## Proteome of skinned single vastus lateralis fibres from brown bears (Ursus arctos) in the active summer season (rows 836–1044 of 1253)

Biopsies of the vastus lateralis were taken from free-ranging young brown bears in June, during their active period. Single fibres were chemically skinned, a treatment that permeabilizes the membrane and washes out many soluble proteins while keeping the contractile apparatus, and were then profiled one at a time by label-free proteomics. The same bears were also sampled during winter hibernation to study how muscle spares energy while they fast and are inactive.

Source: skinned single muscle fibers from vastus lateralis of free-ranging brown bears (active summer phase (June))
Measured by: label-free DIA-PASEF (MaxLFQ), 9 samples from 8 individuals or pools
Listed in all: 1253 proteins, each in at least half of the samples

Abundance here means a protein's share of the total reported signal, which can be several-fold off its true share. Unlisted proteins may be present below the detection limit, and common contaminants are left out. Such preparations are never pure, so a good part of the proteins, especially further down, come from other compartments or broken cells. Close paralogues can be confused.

HOMER1 homer protein homolog 1: 58 ppm
COL4A1 collagen alpha-1(IV) chain: 58 ppm, detected in 6 of 9
CAVIN2 caveolae-associated protein 2: 58 ppm, detected in 8 of 9
AK2 Adenylate kinase 2, mitochondrial: 58 ppm
LOC113245455 palladin: 58 ppm
HNRNPR heterogeneous nuclear ribonucleoprotein R isoform X2: 58 ppm
ERLIN2 erlin-2: 58 ppm
SLC25A5 ADP/ATP translocase 2: 57 ppm
SRSF3 serine/arginine-rich splicing factor 3: 57 ppm, detected in 6 of 9
PRELP prolargin: 57 ppm
TMEM43 transmembrane protein 43: 57 ppm
DAP3 28S ribosomal protein S29, mitochondrial isoform X4: 57 ppm
PDK1 Protein-serine/threonine kinase: 57 ppm, detected in 8 of 9
LOC113250450 mitochondrial chaperone BCS1 isoform X1: 57 ppm, detected in 8 of 9
UGP2 UTP--glucose-1-phosphate uridylyltransferase: 57 ppm
EIF3J Eukaryotic translation initiation factor 3 subunit J: 57 ppm
RPL3L 60S ribosomal protein L3-like: 57 ppm
STUB1 E3 ubiquitin-protein ligase CHIP: 57 ppm
GSTZ1 maleylacetoacetate isomerase isoform X2: 57 ppm, detected in 7 of 9
FLII protein flightless-1 homolog isoform X2: 57 ppm
PSMA5 Proteasome subunit alpha type: 57 ppm
HNRNPD heterogeneous nuclear ribonucleoprotein D0 isoform X3: 57 ppm
TAF15 TATA-binding protein-associated factor 2N: 56 ppm
PTRH2 peptidyl-tRNA hydrolase 2, mitochondrial isoform X2: 56 ppm
STX4 syntaxin-4: 56 ppm
MRPL1 39S ribosomal protein L1, mitochondrial: 56 ppm
SCN4A Sodium channel protein: 56 ppm
PCBP1 poly(RC)-binding protein 1: 56 ppm
MRPL16 39S ribosomal protein L16, mitochondrial: 56 ppm
PSMD13 26S proteasome non-ATPase regulatory subunit 13 isoform X2: 56 ppm, detected in 7 of 9
NAP1L1 nucleosome assembly protein 1-like 1 isoform X3: 56 ppm, detected in 8 of 9
CFL2 cofilin-2: 55 ppm
NDUFAF4 NADH dehydrogenase [ubiquinone] 1 alpha subcomplex assembly factor 4: 55 ppm
LOC113245503 carbonyl reductase family member 4 isoform X1: 55 ppm
ATP2B1 Calcium-transporting ATPase: 55 ppm
PSMC1 26S proteasome regulatory subunit 4: 55 ppm
SQOR sulfide:quinone oxidoreductase, mitochondrial: 54 ppm, detected in 8 of 9
AP2B1 AP complex subunit beta: 54 ppm, detected in 8 of 9
RALA ras-related protein Ral-A isoform X1: 54 ppm
PRDX5 Peroxiredoxin: 54 ppm
MRPL24 39S ribosomal protein L24, mitochondrial: 54 ppm, detected in 7 of 9
PSMD3 26S proteasome non-ATPase regulatory subunit 3: 54 ppm
PSMD1 26S proteasome non-ATPase regulatory subunit 1: 53 ppm
SLC4A1 Anion exchange protein: 53 ppm
EIF3F Eukaryotic translation initiation factor 3 subunit F: 53 ppm
TMPO thymopoietin isoform X2: 53 ppm
PPP2R5A Serine/threonine-protein phosphatase 2A 56 kDa regulatory subunit: 53 ppm
EPB41 protein 4.1 isoform X9: 53 ppm, detected in 7 of 9
TACC2 transforming acidic coiled-coil-containing protein 2 isoform X4: 53 ppm
FAM98A protein FAM98A: 53 ppm
COPA Coatomer subunit alpha: 53 ppm
BCAP29 B-cell receptor-associated protein: 53 ppm
RPLP2 60S acidic ribosomal protein P2: 53 ppm
FGB fibrinogen beta chain: 52 ppm, detected in 6 of 9
ALDH1L1 10-formyltetrahydrofolate dehydrogenase: 52 ppm
NQO1 NAD(P)H dehydrogenase [quinone] 1: 52 ppm, detected in 7 of 9
AGPAT3 1-acyl-sn-glycerol-3-phosphate acyltransferase gamma: 52 ppm
RPL18 60S ribosomal protein L18: 52 ppm
MYLK2 myosin light chain kinase 2, skeletal/cardiac muscle: 52 ppm
LOC113243815 ubiquinol-cytochrome-c reductase complex assembly factor 2: 51 ppm
CPNE3 copine-3: 51 ppm, detected in 7 of 9
LOC113248323 eukaryotic translation initiation factor 2 subunit 1: 51 ppm
TXLNB beta-taxilin isoform X1: 51 ppm, detected in 7 of 9
PC Pyruvate carboxylase: 51 ppm
ITGA7 integrin alpha-7 isoform X1: 50 ppm, detected in 7 of 9
CLINT1 clathrin interactor 1 isoform X2: 50 ppm
UGGT1 UDP-glucose:glycoprotein glucosyltransferase 1 isoform X2: 50 ppm
SNRPD3 Small nuclear ribonucleoprotein Sm D3: 50 ppm
HNRNPUL2 heterogeneous nuclear ribonucleoprotein U-like protein 2 isoform X1: 50 ppm
DHX9 ATP-dependent RNA helicase A isoform X1: 50 ppm, detected in 6 of 9
PRKAR1A cAMP-dependent protein kinase type I-alpha regulatory subunit: 50 ppm, detected in 8 of 9
RRAD GTP-binding protein: 50 ppm
EIF4G2 eukaryotic translation initiation factor 4 gamma 2: 49 ppm
LAMP2 lysosome-associated membrane glycoprotein 2 isoform X2: 49 ppm
FLOT2 Flotillin: 49 ppm
PRKCQ Protein kinase C: 49 ppm, detected in 7 of 9
CCT6A T-complex protein 1 subunit zeta: 49 ppm, detected in 7 of 9
HIBCH 3-hydroxyisobutyryl-CoA hydrolase, mitochondrial: 49 ppm
EHD1 EH domain-containing protein 1: 49 ppm, detected in 7 of 9
ART3 NAD(P)(+)--arginine ADP-ribosyltransferase: 49 ppm
CLTC Clathrin heavy chain: 49 ppm
UBA1 ubiquitin-like modifier-activating enzyme 1: 48 ppm, detected in 5 of 9
SLC37A4 glucose-6-phosphate exchanger SLC37A4: 48 ppm
ARPC2 Arp2/3 complex 34 kDa subunit: 47 ppm, detected in 7 of 9
CISD2 CDGSH iron-sulfur domain-containing protein 2: 47 ppm
NDUFAF3 NADH dehydrogenase [ubiquinone] 1 alpha subcomplex assembly factor 3: 47 ppm
IDH1 Isocitrate dehydrogenase: 47 ppm, detected in 7 of 9
IPO5 importin-5: 47 ppm
TOR1AIP1 torsin-1A-interacting protein 1 isoform X2: 47 ppm
ASAH1 acid ceramidase: 47 ppm
EMD emerin isoform X2: 47 ppm
MRPL15 39S ribosomal protein L15, mitochondrial: 47 ppm, detected in 8 of 9
SRSF1 serine/arginine-rich splicing factor 1: 47 ppm, detected in 8 of 9
MRPL21 39S ribosomal protein L21, mitochondrial isoform X1: 47 ppm
LOC113270754 nodal modulator 1: 46 ppm
LRRFIP2 leucine-rich repeat flightless-interacting protein 2 isoform X6: 46 ppm
LOC113245565 ankyrin-1-like: 46 ppm
BZW2 basic leucine zipper and W2 domain-containing protein 2: 46 ppm, detected in 7 of 9
SDR9C7 short-chain dehydrogenase/reductase family 9C member 7: 46 ppm
MRPL18 39S ribosomal protein L18, mitochondrial isoform X2: 46 ppm
PLG Plasminogen: 45 ppm
HK2 hexokinase-2: 45 ppm, detected in 8 of 9
LOC113261535 immunity-related GTPase family M protein 1-like: 45 ppm, detected in 7 of 9
LRRC2 leucine-rich repeat-containing protein 2: 45 ppm
ACACB acetyl-CoA carboxylase 2 isoform X4: 45 ppm
SPCS2 signal peptidase complex subunit 2: 45 ppm, detected in 7 of 9
NDUFAF6 NADH dehydrogenase (Ubiquinone) complex I, assembly factor 6 isoform X1: 45 ppm, detected in 8 of 9
NME2 Nucleoside diphosphate kinase: 45 ppm
MAIP1 m-AAA protease-interacting protein 1, mitochondrial: 45 ppm
ASNA1: 45 ppm, detected in 8 of 9
OXSM 3-oxoacyl-[acyl-carrier-protein] synthase, mitochondrial: 45 ppm, detected in 7 of 9
HMOX2 heme oxygenase 2: 45 ppm, detected in 8 of 9
SFPQ splicing factor, proline- and glutamine-rich isoform X1: 45 ppm
LNPEP leucyl-cystinyl aminopeptidase isoform X2: 44 ppm
PPIA Peptidyl-prolyl cis-trans isomerase: 44 ppm, detected in 6 of 9
MLYCD malonyl-CoA decarboxylase, mitochondrial: 44 ppm
PPP2CA Serine/threonine-protein phosphatase: 44 ppm, detected in 6 of 9
LOC113264400 Tubulin beta chain: 44 ppm, detected in 8 of 9
MRPS27 28S ribosomal protein S27, mitochondrial: 44 ppm, detected in 8 of 9
MCCC1 methylcrotonoyl-CoA carboxylase subunit alpha, mitochondrial: 44 ppm
RPL32 60S ribosomal protein L32: 44 ppm
SLC2A4 solute carrier family 2, facilitated glucose transporter member 4: 44 ppm, detected in 8 of 9
TMCO1 Calcium load-activated calcium channel: 44 ppm, detected in 6 of 9
ANXA7 Annexin: 44 ppm, detected in 7 of 9
EEF1B2 elongation factor 1-beta: 44 ppm, detected in 6 of 9
EIF3I Eukaryotic translation initiation factor 3 subunit I: 44 ppm
WDR1 WD repeat-containing protein 1: 44 ppm
DRG1 developmentally-regulated GTP-binding protein 1: 43 ppm
TXNRD2 thioredoxin reductase 2, mitochondrial: 43 ppm, detected in 8 of 9
CSDE1 cold shock domain-containing protein E1 isoform X2: 43 ppm, detected in 8 of 9
CSNK2A1 casein kinase II subunit alpha: 43 ppm
MECP2 Methyl-CpG-binding protein 2: 43 ppm
PRDX6 Peroxiredoxin: 43 ppm, detected in 5 of 9
LOC113252448 Haptoglobin: 43 ppm
SERPINH1 serpin H1: 43 ppm
EMC3 ER membrane protein complex subunit 3: 43 ppm
GFM1 Elongation factor G, mitochondrial: 43 ppm
PCBP2 poly(RC)-binding protein 2 isoform X5: 43 ppm, detected in 7 of 9
CMBL carboxymethylenebutenolidase homolog: 42 ppm
AUH methylglutaconyl-CoA hydratase, mitochondrial isoform X8: 42 ppm, detected in 8 of 9
NSF Vesicle-fusing ATPase: 42 ppm
U2AF2 U2 snRNP auxiliary factor large subunit: 42 ppm
LOC113258537 ubiquinol-cytochrome-c reductase complex assembly factor 1 isoform X1: 42 ppm
HNRNPL heterogeneous nuclear ribonucleoprotein L isoform X1: 42 ppm, detected in 8 of 9
PRDX4 Peroxiredoxin: 42 ppm
NID1 nidogen-1: 42 ppm
LMAN1 protein ERGIC-53: 42 ppm, detected in 8 of 9
BCAT2 Branched-chain-amino-acid aminotransferase: 41 ppm, detected in 7 of 9
HSD17B12 very-long-chain 3-oxoacyl-CoA reductase isoform X1: 41 ppm
ETF1 eukaryotic peptide chain release factor subunit 1: 41 ppm, detected in 8 of 9
RCN2 reticulocalbin-2 isoform X1: 41 ppm, detected in 7 of 9
LAMB2 laminin subunit beta-2: 41 ppm
SCARB2 lysosome membrane protein 2: 41 ppm
RBM14 RNA-binding protein 14 isoform X1: 41 ppm, detected in 8 of 9
RPS6KA3 Ribosomal protein S6 kinase: 41 ppm, detected in 7 of 9
PSMD12 26S proteasome non-ATPase regulatory subunit 12 isoform X1: 41 ppm, detected in 7 of 9
LOC113254662 cytochrome c oxidase assembly factor 7: 41 ppm, detected in 6 of 9
ST13 hsc70-interacting protein isoform X1: 40 ppm, detected in 8 of 9
STT3A dolichyl-diphosphooligosaccharide--protein glycosyltransferase subunit STT3A: 40 ppm, detected in 8 of 9
HNRNPA3 heterogeneous nuclear ribonucleoprotein A3 isoform X4: 40 ppm, detected in 8 of 9
LOC113261110 cytochrome c oxidase subunit 7A2, mitochondrial: 40 ppm
SDHD succinate dehydrogenase [ubiquinone] cytochrome b small subunit, mitochondrial isoform X1: 40 ppm, detected in 7 of 9
PPA2 inorganic pyrophosphatase 2, mitochondrial isoform X1: 40 ppm
LOC113264443 transmembrane protein 14C: 40 ppm
ASB2 ankyrin repeat and SOCS box protein 2 isoform X2: 40 ppm, detected in 7 of 9
RUVBL1 RuvB-like helicase: 40 ppm
POLDIP2 polymerase delta-interacting protein 2: 40 ppm, detected in 7 of 9
HOMER2 homer protein homolog 2 isoform X2: 40 ppm, detected in 6 of 9
CSRP1 cysteine and glycine-rich protein 1: 40 ppm, detected in 6 of 9
MTAP S-methyl-5'-thioadenosine phosphorylase: 39 ppm, detected in 8 of 9
ATP5PF ATP synthase-coupling factor 6, mitochondrial: 39 ppm, detected in 8 of 9
CAPNS2 calpain small subunit 2: 39 ppm, detected in 6 of 9
TMED7 transmembrane emp24 domain-containing protein 7: 39 ppm
DNAJA4 dnaJ homolog subfamily A member 4: 39 ppm
ALDH1A1 retinal dehydrogenase 1: 39 ppm, detected in 6 of 9
PLIN2 Perilipin: 39 ppm, detected in 7 of 9
RTRAF RNA transcription, translation and transport factor protein: 39 ppm, detected in 7 of 9
RRAGC Ras-related GTP-binding protein: 39 ppm
COL15A1 collagen alpha-1(XV) chain isoform X2: 39 ppm, detected in 7 of 9
ALDH7A1 alpha-aminoadipic semialdehyde dehydrogenase: 38 ppm
DNM1L dynamin-1-like protein isoform X1: 38 ppm
CAP1 Adenylyl cyclase-associated protein: 38 ppm, detected in 5 of 9
LOC113249744 cullin-5-like: 38 ppm
SUOX sulfite oxidase, mitochondrial isoform X1: 38 ppm
MOGAT1 Acyltransferase: 38 ppm
CLPX ATP-dependent Clp protease ATP-binding subunit clpX-like, mitochondrial: 38 ppm
CCDC47 coiled-coil domain-containing protein 47 isoform X2: 38 ppm, detected in 7 of 9
STXBP3 syntaxin-binding protein 3: 37 ppm
LOC113267808 NADPH--cytochrome P450 reductase: 37 ppm
TAPT1 transmembrane anterior posterior transformation protein 1 homolog: 37 ppm
RDX radixin isoform X1: 37 ppm, detected in 5 of 9
ARPC4 Actin-related protein 2/3 complex subunit 4: 37 ppm
KPNB1 importin subunit beta-1: 37 ppm
PPL periplakin isoform X3: 37 ppm, detected in 5 of 9
PURB transcriptional activator protein Pur-beta: 37 ppm, detected in 8 of 9
CNP 2',3'-cyclic-nucleotide 3'-phosphodiesterase: 37 ppm
GANAB neutral alpha-glucosidase AB isoform X1: 37 ppm
EIF4H eukaryotic translation initiation factor 4H: 37 ppm, detected in 7 of 9
TARDBP TAR DNA-binding protein 43: 37 ppm, detected in 8 of 9
BTF3L4 Transcription factor BTF3: 37 ppm
EIF2S3 eukaryotic translation initiation factor 2 subunit 3: 37 ppm
SPCS3 Signal peptidase complex subunit 3: 37 ppm
MRPS22 28S ribosomal protein S22, mitochondrial isoform X1: 37 ppm
RPS17 40S ribosomal protein S17: 36 ppm, detected in 8 of 9
COBL protein cordon-bleu isoform X2: 36 ppm
PGM5 phosphoglucomutase-like protein 5: 36 ppm, detected in 6 of 9
LRRC39 leucine-rich repeat-containing protein 39 isoform X2: 36 ppm, detected in 5 of 9
HSD17B4 peroxisomal multifunctional enzyme type 2: 36 ppm, detected in 6 of 9
MPDU1 Mannose-P-dolichol utilization defect 1 protein: 36 ppm